## TGGT1_291930 RNA recognition motif-containing protein, Toxoplasma gondii

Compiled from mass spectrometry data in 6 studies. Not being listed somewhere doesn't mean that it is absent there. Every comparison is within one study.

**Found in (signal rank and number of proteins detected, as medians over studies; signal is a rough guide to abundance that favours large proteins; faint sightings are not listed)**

  tachyzoites — rank 270 of 4400 (3 studies, 200 to 290)
  cultured cells — rank 350 of 2600 (1 study)

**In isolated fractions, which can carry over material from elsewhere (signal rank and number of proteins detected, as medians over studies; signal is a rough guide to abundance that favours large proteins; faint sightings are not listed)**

  tachyzoites, vesicle-depleted supernatant — rank 120 of 510 (1 study)
  tachyzoites, secreted proteins — rank 140 of 610 (1 study)

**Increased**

  Toxoplasma gondii infection vs uninfected [cultured human cells]: quantified only in infected (n=6)